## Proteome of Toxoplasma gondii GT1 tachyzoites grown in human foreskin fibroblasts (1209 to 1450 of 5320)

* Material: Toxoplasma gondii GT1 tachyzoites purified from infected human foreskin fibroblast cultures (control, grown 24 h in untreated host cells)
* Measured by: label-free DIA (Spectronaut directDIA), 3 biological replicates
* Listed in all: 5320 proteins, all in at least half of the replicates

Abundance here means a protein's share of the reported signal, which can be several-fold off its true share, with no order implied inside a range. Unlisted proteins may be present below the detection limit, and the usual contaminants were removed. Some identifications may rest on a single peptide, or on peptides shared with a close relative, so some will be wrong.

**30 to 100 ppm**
* TGGT1_201140, hypothetical protein
* TGGT1_202300, putative inosine triphosphate pyrophosphatase
* TGGT1_202820, ubiquitin-conjugating enzyme subfamily protein
* TGGT1_202950, hypothetical protein
* TGGT1_203380, DnaJ domain-containing protein
* TGGT1_203600, hypothetical protein
* TGGT1_203810, kelch repeat-containing protein
* TGGT1_205350, putative integral membrane protein, GNS1/SUR4 family protein
* TGGT1_205570, hypothetical protein
* TGGT1_206320, hypothetical protein
* TGGT1_206480, hypothetical protein
* TGGT1_207240, hypothetical protein
* TGGT1_207720, hypothetical protein
* TGGT1_207830, MORN repeat-containing protein
* TGGT1_208440, hypothetical protein
* TGGT1_208500, protein phosphatase 2C domain-containing protein
* TGGT1_208850, SAG-related sequence SRS11
* TGGT1_209100, PUB domain-containing protein
* TGGT1_209170, hypothetical protein
* TGGT1_209850, RNA recognition motif-containing protein
* TGGT1_209960, glycosyltransferase
* TGGT1_210730, putative ATP-dependent hsl protease ATP-binding subunit hslU
* TGGT1_210800, putative activator of hsp90 ATPase
* TGGT1_211250, hypothetical protein
* TGGT1_212960B, hypothetical protein
* TGGT1_213000, putative replication factor C, subunit 5
* TGGT1_213010, hypothetical protein
* TGGT1_213730, lanthionine synthetase C family protein
* TGGT1_213770, putative Superkiller viralicidic activity 2 family 2
* TGGT1_213910, hypothetical protein
* TGGT1_213940, CHCH domain-containing protein
* TGGT1_214140, hypothetical protein
* TGGT1_214180, ENTH domain-containing protein
* TGGT1_214200, WD domain, G-beta repeat-containing protein
* TGGT1_214220, hypothetical protein
* TGGT1_214960, AP2 domain transcription factor AP2X-8
* TGGT1_215150, AP2 domain transcription factor AP2X-9
* TGGT1_215420, SNARE protein
* TGGT1_215740, putative notchless
* TGGT1_216210, hypothetical protein
* TGGT1_216680, ankyrin repeat-containing protein
* TGGT1_217030, hypothetical protein
* TGGT1_217600, calcium-dependent protein kinase CDPK9
* TGGT1_218250, TAP42 family protein
* TGGT1_218600, RNA recognition motif-containing protein
* TGGT1_218610, ATPase (DUF699) protein
* TGGT1_218760, putative SNAP protein (soluble N-ethylmaleimide-sensitive factor Attachment Protein)
* TGGT1_220900, hypothetical protein
* TGGT1_221170, CAAX metallo endopeptidase
* TGGT1_222170, dense-granule antigen DG32
* TGGT1_222270, hypothetical protein
* TGGT1_222660, leucine rich repeat-containing protein
* TGGT1_222900, phosphoserine phosphatase
* TGGT1_222952, phosphohistidine phosphatase
* TGGT1_223485, hypothetical protein
* TGGT1_223840, putative ATP-citrate lyase
* TGGT1_223930, RNA recognition motif-containing protein
* TGGT1_224050, AP2 domain transcription factor AP2X-4
* TGGT1_224580, RNA recognition motif-containing protein
* TGGT1_224890, hypothetical protein
* TGGT1_226072, Ser/Thr phosphatase family protein
* TGGT1_226320, hypothetical protein
* TGGT1_226500, hypothetical protein
* TGGT1_226580, hypothetical protein
* TGGT1_226590, putative cytochrome C oxidase subunit IIa
* TGGT1_227650, putative microtubule-associated protein RP/EB family
* TGGT1_228000, putative splicing factor 3A subunit 2
* TGGT1_228150, hypothetical protein
* TGGT1_228770, hypothetical protein
* TGGT1_229030, hypothetical protein
* TGGT1_229420, putative cytochrome c
* TGGT1_229630, eIF2 kinase IF2K-A (incomplete catalytic triad)
* TGGT1_229750, hypothetical protein
* TGGT1_230000, hypothetical protein
* TGGT1_230140, vacuolar sorting protein 9 (vps9) domain-containing protein
* TGGT1_230430, putative vesicle-associated membrane protein
* TGGT1_231940, ThiF family protein
* TGGT1_232060, hypothetical protein
* TGGT1_232150, hypothetical protein
* TGGT1_232720, putative Lsm12
* TGGT1_233260, putative GTP-binding protein
* TGGT1_234280, AMP deaminase
* TGGT1_234360, putative DNA topoisomerase I
* TGGT1_234900, PHD-finger domain-containing protein
* TGGT1_235150, transporter, major facilitator family protein
* TGGT1_235690, hypothetical protein
* TGGT1_236890, hypothetical protein
* TGGT1_237000, putative polyphosphoinositide binding protein
* TGGT1_237110, putative replication factor C subunit 2
* TGGT1_237290, hypothetical protein
* TGGT1_239790, BRCA1 C Terminus (BRCT) domain-containing protein
* TGGT1_239890, SCP family extracellular subfamily protein
* TGGT1_240710, RNA recognition motif-containing protein
* TGGT1_243440, histone lysine acetyltransferase GCN5-B
* TGGT1_244150, glycerate kinase
* TGGT1_244290, adapter-related protein
* TGGT1_244390, coatomer epsilon subunit protein
* TGGT1_245490, microneme protein MIC8
* TGGT1_245500, dipeptidyl peptidase iv (dpp iv) n-terminal region domain-containing protein
* TGGT1_246220, hypothetical protein
* TGGT1_246560, putative vacuolar ATP synthase subunit g
* TGGT1_246740, hypothetical protein
* TGGT1_247000, tetratricopeptide repeat-containing protein
* TGGT1_247410, hypothetical protein
* TGGT1_247440, hypothetical protein
* TGGT1_247700, AP2 domain transcription factor AP2XII-4
* TGGT1_248120, hypothetical protein
* TGGT1_248290, WD domain, G-beta repeat-containing protein
* TGGT1_248400, putative glyoxalase I
* TGGT1_248630, actin-related protein ARP1
* TGGT1_249170, Ras family protein
* TGGT1_249870, hypothetical protein
* TGGT1_249920, putative diphthine synthase
* TGGT1_252510, hypothetical protein
* TGGT1_252630, hypothetical protein
* TGGT1_253470, alveolin domain containing intermediate filament IMC13
* TGGT1_253650, DnaJ C terminal region domain-containing protein
* TGGT1_254300, hypothetical protein
* TGGT1_254370, guanylyl cyclase
* TGGT1_254650, zinc finger protein
* TGGT1_255300, hypothetical protein
* TGGT1_256000, endoplasmic reticulum retention receptor
* TGGT1_256060, nucleosome assembly protein (nap) protein
* TGGT1_256090, glycerophosphodiester phosphodiesterase family protein
* TGGT1_257040, TB2/DP1, HVA22 family protein
* TGGT1_257340, Ras family protein
* TGGT1_257480, NADP-dependent succinate-semialdehyde dehydrogenase
* TGGT1_257960, GDP-D-mannose pyrophosphorylase
* TGGT1_258560, hypothetical protein
* TGGT1_260170, putative elongation factor EF-G
* TGGT1_260320, Noc2p family protein
* TGGT1_260470, putative heat shock protein DNAJ pfj4
* TGGT1_260520, hypothetical protein
* TGGT1_261050, RNB family domain-containing protein
* TGGT1_261080, kringle domain-containing protein
* TGGT1_261480, phosphatidyl serine synthase
* TGGT1_261500, hydrolase
* TGGT1_261520, putative nucleolar GTP-binding protein 1
* TGGT1_261650, hypothetical protein
* TGGT1_262100, tetratricopeptide repeat-containing protein
* TGGT1_262400, lipase
* TGGT1_262430, 4-hydroxy-3-methylbut-2-en-1-yl diphosphate synthase
* TGGT1_262910, putative NADH-cytochrome b5 reductase 1
* TGGT1_262960, putative U1 snRNP-associated protein Usp106
* TGGT1_263190, putative adenylosuccinate lyase
* TGGT1_263500, putative vacuolar protein sorting-associated protein 26
* TGGT1_264430, hypothetical protein
* TGGT1_264640, bromodomain-containing protein
* TGGT1_264690, putative cyclin 4
* TGGT1_265110, putative ribosome biogenesis protein
* TGGT1_265180, hypothetical protein
* TGGT1_265370, hypothetical protein
* TGGT1_265520, hypothetical protein
* TGGT1_266435, hypothetical protein
* TGGT1_267480, putative tRNA (guanine(26)-N(2))-dimethyltransferase
* TGGT1_267590, hypothetical protein
* TGGT1_267710, CPSF A subunit region protein
* TGGT1_267800, dynamin-related protein DRPA
* TGGT1_269710, hypothetical protein
* TGGT1_269920, phosphatidylserine decarboxylase
* TGGT1_269990, hypothetical protein
* TGGT1_270530, ubiquitin fusion degradation protein UFD1CY
* TGGT1_270770, PWI domain-containing protein
* TGGT1_270840, poly(ADP-ribose) polymerase catalytic domain-containing protein
* TGGT1_271060, Sec1 family protein
* TGGT1_271820, lipoyltransferase and lipoate-protein ligase subfamily protein
* TGGT1_272350, mRNA export protein
* TGGT1_272400, casein kinase ii regulatory subunit protein
* TGGT1_273070, putative GTPase activating protein for adp ribosylation factor
* TGGT1_273860, hypothetical protein
* TGGT1_275490, hypothetical protein
* TGGT1_275860, hypothetical protein
* TGGT1_276890, hypothetical protein
* TGGT1_277990, OTU family cysteine protease
* TGGT1_278720, hypothetical protein
* TGGT1_278850, DHHC zinc finger domain-containing protein
* TGGT1_280660, HECT-domain (ubiquitin-transferase) domain-containing protein
* TGGT1_280740, signal peptidase
* TGGT1_283550, hypothetical protein
* TGGT1_284780, hypothetical protein
* TGGT1_285230, PRP38 family protein
* TGGT1_285850, peptidyl-prolyl cis-trans isomerase, FKBP-type domain-containing protein
* TGGT1_286440, malic enzyme
* TGGT1_286790, nuclear factor NF2
* TGGT1_287270, hypothetical protein
* TGGT1_288530, NOL1/NOP2/sun family protein
* TGGT1_289000, hypothetical protein
* TGGT1_289310, cullin family protein
* TGGT1_289520, hypothetical protein
* TGGT1_289880, hypothetical protein
* TGGT1_290340, HEAT repeat-containing protein
* TGGT1_290720, putative vacuolar proton translocating ATPase subunit
* TGGT1_290850, WD-40 repeat protein
* TGGT1_290940, EMP/nonaspanin domain family protein
* TGGT1_291850, ribosomal protein RPS30
* TGGT1_293000, 3'5'-cyclic nucleotide phosphodiesterase domain-containing protein
* TGGT1_293600, ribosomal protein RPL27
* TGGT1_293900, sporozoite protein with an altered thrombospondin repeat SPATR
* TGGT1_294010, yrdC domain-containing protein
* TGGT1_294250, WD domain, G-beta repeat-containing protein
* TGGT1_294360, putative ubiquitin specific protease 39 isoform 2
* TGGT1_294790, hypothetical protein
* TGGT1_297530, DNA-directed RNA polymerase I RPA2
* TGGT1_300240, putative syntaxin 6 protein
* TGGT1_300380, putative endoplasmic reticulum oxidoreductin
* TGGT1_301120, acetyl-CoA acetyltransferase
* TGGT1_304680, ubiquitin family protein
* TGGT1_304955, serine/threonine specific protein phosphatase
* TGGT1_305070, hypothetical protein
* TGGT1_305460, putative methionine aminopeptidase 2
* TGGT1_305510, hypothetical protein
* TGGT1_306380, U1 zinc finger protein
* TGGT1_307570, putative glycerol-3-phosphate dehydrogenase (gpdh)
* TGGT1_308000, Gpi16 subunit, GPI transamidase component protein
* TGGT1_309250, hypothetical protein
* TGGT1_310430A, Hsp90 domain-containing protein
* TGGT1_310630, hypothetical protein
* TGGT1_310860, U5 snRNP-specific protein
* TGGT1_311210, hypothetical protein
* TGGT1_311860, hypothetical protein
* TGGT1_311870, WD domain, G-beta repeat-containing protein
* TGGT1_312230, putative DNA topoisomerase 2
* TGGT1_312280, putative pre-mRNA-splicing factor ATP-dependent RNA helicase
* TGGT1_312622, DUF803 domain-containing protein
* TGGT1_313830, AARP2CN (NUC121) domain-containing protein
* TGGT1_314860, zinc knuckle domain-containing protein
* TGGT1_315140, WD domain, G-beta repeat-containing protein
* TGGT1_315670, HEAT repeat-containing protein
* TGGT1_315690, DnaJ domain-containing protein
* TGGT1_316250, hypothetical protein
* TGGT1_316900, Sas10 C-terminal domain-containing protein
* TGGT1_318140, SART-1 family protein
* TGGT1_319300, hypothetical protein
* TGGT1_319510, hypothetical protein
* TGGT1_319570, WD domain, G-beta repeat-containing protein
* TGGT1_320010, hypothetical protein
* TGGT1_320110, proliferating cell nuclear antigen PCNA2
* TGGT1_320300, putative SWI2/SNF2 Brahma
* TGGT1_320490, N-acyl-phosphatidylethanolamine-hydrolyzing phospholipase D family protein
* TGGT1_321560, zinc knuckle domain-containing protein
* TGGT1_321570, beta-hydroxyacyl-acyl carrier protein dehydratase (FABZ)
* TGGT1_410590, cAMP-dependent protein kinase